## RLF, Zinc finger protein Rlf in Homo sapiens

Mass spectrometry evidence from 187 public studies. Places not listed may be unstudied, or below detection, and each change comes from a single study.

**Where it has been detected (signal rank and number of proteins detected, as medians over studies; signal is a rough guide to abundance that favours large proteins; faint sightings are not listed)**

THP-1 macrophages (Homo sapiens with Vaccinia virus)  no. 590 of 7200 (1 study)
Flp-In 293 cells  no. 1000 of 7700 (1 study)
D283 Med cells  no. 1300 of 9600 (1 study)
testis  no. 650 of 2000 (1 study)
THP-1 cells (Homo sapiens with Semliki Forest virus)  no. 1000 of 4900 (1 study)
decidua  no. 840 of 1900 (1 study)
THP-1 cells  no. 1500 of 5900 (13 studies, middle half 1000 to 1700)
COR-L24 cells  no. 2000 of 8500 (1 study)
SU.86.86 cells  no. 2000 of 7900 (1 study)
KBM-7 cells  no. 2100 of 7500 (1 study)
renal proximal tubular epithelial cells  no. 2300 of 7500 (1 study)
KYSE-270 cells  no. 2400 of 8300 (1 study)
MEL202 R625G-DEG cells  no. 2300 of 7900 (1 study)
urothelial cells  no. 2300 of 7500 (1 study)
renal proximal tubular epithelial cells (Homo sapiens with BK polyomavirus)  no. 2300 of 7500 (1 study)
urothelial cells (Homo sapiens with BK polyomavirus)  no. 2500 of 7500 (1 study)
heart left ventricle  no. 1400 of 2500 (1 study)
THP-1 cells (Homo sapiens with Mycobacterium marinum)  no. 1600 of 3100 (1 study)
THP-1 macrophages  no. 2300 of 5200 (4 studies, 490 to 2800)
RC-K8 cells  no. 2900 of 7800 (1 study)
iPSC-derived retinal pigment epithelium  no. 3000 of 7600 (1 study)
pancreatic cancer cells  no. 2200 of 4000 (1 study)
OCI-Ly1 cells  no. 3200 of 7900 (1 study)
NT2-D1 cells  no. 2600 of 5000 (1 study)
JJN-3 cells  no. 3400 of 8400 (1 study)
embryonic stem cells  no. 3500 of 8000 (4 studies, 3400 to 4100)
T-ALL cells  no. 3400 of 7500 (1 study)
BT-549 cells  no. 3500 of 7500 (1 study)
U2OS cells  no. 3600 of 7700 (4 studies, 2600 to 6200)
Flp-In T-REx 293 cells  no. 3800 of 8300 (1 study)
HEK293T cells  no. 3700 of 7500 (10 studies, middle half 3200 to 5400)
mesenchymal stem cells  no. 3400 of 6300 (1 study)
EBC-1 cells  no. 3600 of 7100 (1 study)
iPSC-derived neural cells  no. 4000 of 8300 (1 study)
Jurkat cells  no. 4100 of 8400 (2 studies, 2200 to 5900)
SEM cells  no. 4000 of 8100 (1 study)
iPSC-derived cardiomyocytes  no. 4700 of 11000 (1 study)
foreskin fibroblasts  no. 4200 of 9000 (1 study)
HaCaT cells (Homo sapiens with Human alphaherpesvirus 1)  no. 3400 of 5800 (1 study)
Kasumi-1 cells  no. 3100 of 4500 (1 study)
U937 cells  no. 3300 of 5200 (2 studies, 1800 to 4800)
embryoid bodies  no. 3900 of 7200 (1 study)
1321N1 cells  no. 4800 of 11000 (1 study)
K562 cells  no. 4200 of 8200 (4 studies, 2100 to 5400)
A549 cells (Homo sapiens with Influenza A virus)  no. 4400 of 8600 (1 study)
HEK293 Flp-In cells  no. 4400 of 8400 (1 study)
NCI-H660 cells  no. 4700 of 9500 (1 study)
NALM-6 cells  no. 4400 of 8100 (1 study)
CD4+ T cells  no. 4300 of 7700 (1 study)
pluripotent stem cells  no. 3700 of 5600 (1 study)
SH-SY5Y cells  no. 4800 of 9400 (5 studies, 2400 to 6000)
A2780 cells  no. 4200 of 7300 (1 study)
NCI-H929 cells  no. 4600 of 8500 (1 study)
Merkel cell carcinoma xenograft tumor (Homo sapiens with Mus musculus)  no. 5200 of 11000 (1 study)
HCT116 cells  no. 4700 of 8500 (6 studies, 3800 to 4800)
N/TERT-1 keratinocytes  no. 4200 of 6900 (1 study)
germinal vesicle oocytes  no. 4000 of 6000 (1 study)
fibroblasts (Homo sapiens with Human betaherpesvirus 5)  no. 4200 of 6900 (1 study)
IMR-90 cells  no. 4400 of 7500 (1 study)
A375 cells  no. 4900 of 9000 (1 study)
LM2 cells  no. 4400 of 7100 (1 study)
cancer cell lines  no. 4400 of 7300 (1 study)
SK-MEL-28 cells  no. 5500 of 11000 (1 study)
SUM159PT cells  no. 4400 of 6800 (2 studies, 4100 to 4600)
MCF7 cells  no. 4900 of 8600 (3 studies, 3600 to 5000)
iPSC-derived neuronal cells  no. 4600 of 7600 (1 study)
HFFF-TERT fibroblasts (Homo sapiens with human cytomegalovirus)  no. 4000 of 5800 (1 study)
WM239A cells  no. 4500 of 7100 (1 study)
glioblastoma cells  no. 4600 of 7200 (1 study)
colorectal cancer organoids  no. 4300 of 6400 (1 study)
K029A cells  no. 4300 of 6300 (1 study)
HEK293 cells  no. 5000 of 8500 (10 studies, middle half 4500 to 5300)
MDA-MB-231 cells  no. 5000 of 8500 (2 studies, 4900 to 5100)
DLD-1 cells  no. 5000 of 8100 (2 studies, 3900 to 6000)
HaCaT cells  no. 4600 of 7100 (2 studies, 3500 to 5800)
BT-20 cells  no. 5000 of 8100 (1 study)
NCI-H1568 cells  no. 4700 of 7200 (1 study)
Huh7 cells  no. 5200 of 8700 (4 studies, 5000 to 6600)
OECM-1 cells  no. 4600 of 6700 (1 study)
KM12 cells  no. 4600 of 6700 (1 study)
T-REx-293 cells  no. 5300 of 8900 (1 study)
MM.1S cells  no. 5200 of 8300 (1 study)
TIG-3 cells  no. 4600 of 6700 (1 study)
HT-1080 cells  no. 5300 of 8500 (2 studies, 5100 to 5400)
KCNR cells  no. 5300 of 8700 (1 study)
LP-1 cells  no. 5200 of 8100 (1 study)
H441 cells  no. 5100 of 7700 (2 studies, 4900 to 5300)
RKO cells  no. 4800 of 7000 (3 studies, 3500 to 4800)
ARPE-19 cells  no. 5300 of 8300 (1 study)
induced pluripotent stem cells  no. 5200 of 8000 (5 studies, 3600 to 6000)
293T cells  no. 5100 of 7600 (1 study)
MAST109 cells  no. 5500 of 8700 (1 study)
LS180 cells  no. 6200 of 11000 (1 study)
trophectoderm-like cells  no. 5500 of 8600 (1 study)
293T cells (Homo sapiens with Severe acute respiratory syndrome coronavirus 2)  no. 5200 of 7600 (1 study)
Huh7 cells (Homo sapiens with Severe acute respiratory syndrome coronavirus 2)  no. 5200 of 7600 (1 study)
HFFF-TERT fibroblasts (Homo sapiens with Human betaherpesvirus 5)  no. 5300 of 7800 (1 study)
Calu-3 cells  no. 5100 of 7400 (1 study)
iPSC-derived astrocytes (Homo sapiens with JC polyomavirus)  no. 5200 of 7600 (1 study)
HepG2 cells  no. 5700 of 8900 (2 studies, 5000 to 6300)
HMC3 cells  no. 5400 of 8100 (2 studies, 5300 to 5500)
Mast97 cells  no. 5700 of 8700 (1 study)
HT-29 cells  no. 5900 of 9400 (2 studies, 5100 to 6800)
HAP1 cells  no. 5800 of 8600 (3 studies, 1200 to 6300)
head and neck squamous cell carcinoma tumor  no. 6000 of 9200 (1 study)
PC-3 cells  no. 6100 of 9000 (1 study)

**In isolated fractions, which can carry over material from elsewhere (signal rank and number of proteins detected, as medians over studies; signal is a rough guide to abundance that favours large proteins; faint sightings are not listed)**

HEK293 cells, chromatin  no. 850 of 4500 (1 study)
RPE1 cells, chromatin  no. 980 of 4600 (1 study)

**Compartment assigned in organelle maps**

nucleus  NCI-H1568 cells, NCI-H2009 cells, U2OS cells, HEK293 cells, iNeurons
chromatin  THP-1 cells

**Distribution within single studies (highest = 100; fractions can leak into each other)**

embryoid bodies 100, embryonic stem cells 76, foreskin fibroblasts 57
THP-1 cells 100, MOLM-13 cells 2, OCI-AML3 cells 1, KG-1 cells 1, down to Kasumi-1 cells 1
fractions of neural stem cells: nucleus 100, whole 11, cytosol 5

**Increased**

EBV infection (4 days) vs uninfected — primary B cells isolated from human peripheral blood and cultured — 1.5-fold (n=3)
EBV infection (7 days) vs uninfected — primary B cells isolated from human peripheral blood and cultured — 1.6-fold (n=3)
EBV infection (14 days) vs uninfected — primary B cells isolated from human peripheral blood and cultured — 1.5-fold (n=3)
embryoid body differentiation vs undifferentiated stem cells — embryoid bodies differentiated from human H9 embryonic stem cells vs human H9 embryonic stem cells — 1.3-fold (n=3)
chronic heat stress 39 °C for 1 day vs 37 °C, wild type — human HEK293T cells — 1.7-fold (n=3)
cPDS vs untreated — human HEK293T cells — 1.8-fold (n=5)
MG132 (from 2 h after infection) vs no MG132, in vaccinia virus infection at 12 h — human HFFF-TERT fibroblasts — 1.5-fold (n=3)
iPSC 201B7 vs parental dermal fibroblasts — human induced pluripotent stem cells 201B7 vs human dermal fibroblasts HDF1388 in culture — 3.3-fold (n=3)
day 3 of neuronal differentiation vs undifferentiated iPSCs — human KOLF2.1J iPSCs differentiated into neurons in culture — 1.6-fold (n=5)
activation for 6 h vs unstimulated — human Jurkat T cells — 2.7-fold (n=3)
activation for 18 h vs unstimulated — human Jurkat T cells — 2-fold (n=3)
CDS2 knockout vs control sgRNA — human K562 leukemia cells — 1.6-fold (n=4)
squamous cell carcinoma vs adenocarcinoma — early-stage non-small cell lung cancer tumours — 1.3-fold (n=32)
large cell neuroendocrine carcinoma vs adenocarcinoma — early-stage non-small cell lung cancer tumours — 1.6-fold (n=10)
tamoxifen-resistant (TAMR) vs parental, both serum-starved and unstimulated — human MCF7 breast cancer cells — 1.7-fold (n=3)
tamoxifen-resistant (TAMR) cells with 4-hydroxytamoxifen vs parental cells in normal medium — human MCF7 breast cancer cells — 1.5-fold (n=3)
4 days vs 0 min of differentiation — human pluripotent stem cells differentiating into cerebral organoids — 1.6-fold (n=4)
8 days vs 0 min of differentiation — human pluripotent stem cells differentiating into cerebral organoids — 1.5-fold (n=4)

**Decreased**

IMT1 (96 h) vs untreated — cultured human cancer cells — 1.3-fold (n=5)
STBD1 siRNA knockdown vs control siRNA — human clear cell renal cell carcinoma (ccRCC) cell line cells — 3-fold (n=3)
gefitinib-resistant HCC827/GR vs parental HCC827 — human HCC827 lung adenocarcinoma cells — 2.8-fold (n=3)
BI03058451 (1 µM, 24 h) vs DMSO — human HEK293 cells — 1.3-fold (n=3)
cycloheximide (100 µg/ml, 24 h) vs DMSO — human HEK293 cells — 1.6-fold (n=3)
CC-885 (1 µM, 24 h) vs DMSO — human HEK293 cells — 1.5-fold (n=3)
NDUFA8 knockout vs wild type — human HEK293T cells — 2.5-fold (n=3)
replicative senescent vs proliferative, both ATP-supplemented — NP-40-insoluble fraction of human IMR90 lung fibroblasts — 1.9-fold (n=4)
day 1 vs day 0 of neuronal differentiation — H9 human embryonic stem cells differentiating into induced neurons by NGN2 induction — 1.3-fold (n=2)
day 2 vs day 0 of neuronal differentiation — H9 human embryonic stem cells differentiating into induced neurons by NGN2 induction — 1.5-fold (n=2)
day 4 vs day 0 of neuronal differentiation — H9 human embryonic stem cells differentiating into induced neurons by NGN2 induction — 1.6-fold (n=2)
day 6 vs day 0 of neuronal differentiation — H9 human embryonic stem cells differentiating into induced neurons by NGN2 induction — 1.8-fold (n=2); this study has 3 more such comparisons
iPSC-derived endothelial cells (day 21) vs undifferentiated iPSCs — human iPSC-derived endothelial cells vs human induced pluripotent stem cells — quantified only in iPSC (n=3)
day 14 of neuronal differentiation vs undifferentiated iPSCs — human KOLF2.1J iPSCs differentiated into neurons in culture — 1.6-fold (n=5)
day 21 of neuronal differentiation vs undifferentiated iPSCs — human KOLF2.1J iPSCs differentiated into neurons in culture — 1.6-fold (n=5)
day 28 of neuronal differentiation vs undifferentiated iPSCs — human KOLF2.1J iPSCs differentiated into neurons in culture — 1.9-fold (n=5)
day 21 of differentiation vs day 0 iPSCs — human Ff-I01 iPSCs differentiated into hepatocyte-like cells in 2D culture — 2.2-fold (n=3)
compound T (48 h) vs DMSO — human LNCaP cells — 2.2-fold (n=3)
STARD7 shRNA knockdown vs control shRNA — human MCF7 breast cancer cells — 1.6-fold (n=3)
palbociclib (7 days) vs DMSO, in serum-containing medium — human MDA-MB-231 breast cancer cells — 1.6-fold (n=2)
palbociclib (7 days) vs DMSO, serum-free medium for the last 24 h — human MDA-MB-231 breast cancer cells — 1.7-fold (n=3)
day 59 duct-like organoids vs day 13 pancreatic progenitors — pancreatic cells differentiated in vitro from human embryonic stem cell line HUES8 — 1.4-fold (n=3)
compound T (48 h) vs DMSO — human PC3 cells — 2.4-fold (n=3)
differentiated vs undifferentiated, wild type — human SH-SY5Y neuroblastoma cells — 1.9-fold (n=3)
10-fold excess cysteine vs complete medium (24 h) — human SKBR3 cells — 2.6-fold (n=3)
acidic pH 6.4 vs pH 7.4, both in hypoxia — human SW1222 colorectal cancer cells — 1.7-fold (n=3)
PMA-differentiated M0 macrophages vs undifferentiated THP-1 monocytes — PMA-differentiated human THP-1 macrophages vs human THP-1 cells — 1.8-fold (n=3)
temozolomide for 3 days vs untreated — human U251 glioblastoma cells under continuous temozolomide treatment — 1.7-fold (n=5)
temozolomide for 6 days vs untreated — human U251 glioblastoma cells under continuous temozolomide treatment — 1.7-fold (n=5)
EL133 vs DMSO — human U2OS cells — 3-fold (n=4)
EL133 vs Bardoxolone — human U2OS cells — 2.6-fold (n=4)

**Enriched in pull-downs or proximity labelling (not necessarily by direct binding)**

PIH1D1 BioID vs EGFP BioID, starvation — streptavidin pull-downs of BioID-labelled proteins from human Flp-In T-REx 293 cells — quantified only in PIH1D1 starved (n=3)
BirA*-LSD1 pull-down vs BirA*-NLS — streptavidin pull-downs from human HEK293T cells transiently expressing BirA* fusion proteins — 2.4-fold (n=3)
HDAC1-BirA* pull-down vs BirA*-NLS — streptavidin pull-downs from human HEK293T cells transiently expressing BirA* fusion proteins — 2.8-fold (n=3)
BirA*-CoREST1 pull-down vs BirA*-NLS — streptavidin pull-downs from human HEK293T cells transiently expressing BirA* fusion proteins — 3.7-fold (n=3)
BirA*-PHF21A pull-down vs BirA*-NLS — streptavidin pull-downs from human HEK293T cells transiently expressing BirA* fusion proteins — 2.8-fold (n=3)
ZBTB7A-GFP pull-down vs GFP alone — anti-GFP chromatin pull-downs from human HEK293T cells with doxycycline-induced GFP-tagged protein — quantified only in ZBTB7A-GFP (n=2)
VPS72 antibody IP vs GFP antibody IP — native mononucleosome chromatin immunoprecipitates from human HEK293T cells — quantified only in VPS72 IP (n=2)
GFP-LSD1 pull-down vs control pull-down — anti-GFP pull-downs from nuclear extracts of human K562 cells — 14-fold (n=3)
C/EBPα p42-BirA vs BirA alone — neutravidin pull-downs of biotinylated proteins from human NB4 cells expressing BirA ligase — 9.1-fold (n=8)
C/EBPα p30-BirA vs BirA alone — neutravidin pull-downs of biotinylated proteins from human NB4 cells expressing BirA ligase — 8.5-fold (n=4)
EZH2 ProtA-TurboID vs IgG control, after DMSO — human NCI-H69 small cell lung cancer cells — 4.4-fold (n=3)
XPC-GFP pull-down vs GFP-NLS pull-down, both UV-C irradiated — anti-GFP pull-downs from human U2OS (FRT) XPC-knockout cells expressing GFP-tagged proteins — 10-fold (n=4)
anti-SUMO2/3 IP vs control IgG IP, in wild-type cells — immunoprecipitates from human U2OS cells — quantified only in WT SUMO2/3 IP (n=3)
anti-SUMO2/3 IP vs control IgG IP, in SENP3 knockout cells — immunoprecipitates from human U2OS cells — quantified only in KO SUMO2/3 IP (n=3)
TurboID-Δ133p53α pull-down vs TurboID alone — streptavidin pull-downs from human U2OS Flp-In T-REx cells expressing TurboID fusions, induced with tetracycline for 24 h — 3.1-fold (n=3)
TurboID-Δ133p53β pull-down vs TurboID alone — streptavidin pull-downs from human U2OS Flp-In T-REx cells expressing TurboID fusions, induced with tetracycline for 24 h — 2.7-fold (n=3)
H3K9me3-targeted ProtA-Turbo vs IgG-targeted control — streptavidin pull-downs after antibody-targeted ProtA-Turbo biotinylation in human U937 cells — 22-fold (n=3)

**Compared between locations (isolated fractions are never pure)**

nucleus vs cytosol, resting cells — Homo sapiens CD4+ T cells — 4.6-fold higher (n=3)
fibroblasts vs iPSCs — Homo sapiens — 8.5-fold lower (n=3)
foreskin fibroblasts vs H9 embryonic stem cells — Homo sapiens — 1.3-fold lower (n=3)
microsomes vs cell lysate — human HEK293T cells expressing cleavable epitope-tagged SEC61b — 2.3-fold lower (n=3)
nucleus vs whole cell input — human neural stem cells — 6-fold higher (n=4)
nucleus vs cytosol — human neural stem cells — 16-fold higher (n=4)

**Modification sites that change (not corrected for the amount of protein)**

K1346 acetylation (Q13129): HDAC3 knockout with catalytically inactive HDAC3 vs wild type — human HAP1 cells — 1.5-fold higher (n=3)
K1740 acetylation (Q13129): MS-275 (3 µM, 24 h) vs untreated — human HAP1 cells — 1.6-fold lower (n=3)
K1740 acetylation (Q13129): HDAC3 knockout with catalytically inactive HDAC3 vs wild type — human HAP1 cells — 1.7-fold higher (n=3)
K1904 acetylation (Q13129): HDAC3 knockout with catalytically inactive HDAC3 vs wild type — human HAP1 cells — 1.8-fold higher (n=3)
S1022 phosphorylation (Q13129): 1Ins analog (10 nM, 15 min) vs unstimulated — human SH-SY5Y neuroblastoma cells, serum-starved for 4 h — 2.7-fold lower (n=6)
S1273 phosphorylation (Q13129): MRTX1257 (24 h) vs DMSO — human NCI-H358 lung cancer cells — 1.5-fold lower (n=4)
S1628 phosphorylation (Q13129): 10% serum (10 min) vs untreated — human cardiac myocytes (HCM) in culture — 1.9-fold lower (n=4)
S1628 phosphorylation (Q13129): MRTX1257 (24 h) vs DMSO — human MIA PaCa-2 pancreatic cancer cells — 1.6-fold lower (n=4)
S1628 phosphorylation (Q13129): LB-100 (4 µM, 12 h) vs untreated — human SW-480 colorectal adenocarcinoma cells — 1.7-fold lower (n=4)
S1628 phosphorylation (Q13129): hypoxia and glucose deprivation vs normoxia and glucose-replete — human T24 bladder cancer cells — 3-fold higher (n=3)
S1628 phosphorylation (Q13129): lipid-tethered Siglec-9 glycopolypeptide vs vehicle, both with LPS for 5 min — CMAS knockout THP-1 macrophages stimulated with LPS — 1.4-fold higher (n=3)
S385 phosphorylation (Q13129): PIM3 overexpression vs control — human liver cancer cells — 3.7-fold lower (n=3)
S41 phosphorylation (Q13129): SCF (8 min) vs untreated — human skin-derived mast cells cultured from skin — quantified only in SCF 8 min (n=3)
S41 phosphorylation (Q13129): SCF (8 min) vs untreated — human skin-derived mast cells cultured from foreskin tissue — quantified only in SCF 8 min (n=3)
S632 phosphorylation (Q13129): orthochromatic stage vs polychromatophilic stage — FACS-sorted erythroid cells from in vitro differentiation of human CD34+ hematopoietic stem and progenitor cells — 2.2-fold lower (n=4)
S632 phosphorylation (Q13129): 4 days vs 0 min of differentiation — human pluripotent stem cells differentiating into cerebral organoids — 1.5-fold higher (n=4)
S632 phosphorylation (Q13129): 8 days vs 0 min of differentiation — human pluripotent stem cells differentiating into cerebral organoids — 1.5-fold higher (n=4)
S996 phosphorylation (Q13129): vvDD-IL2 vaccinia virus infection vs mock — human PANC-1 pancreatic carcinoma cells — 1.8-fold higher (n=4)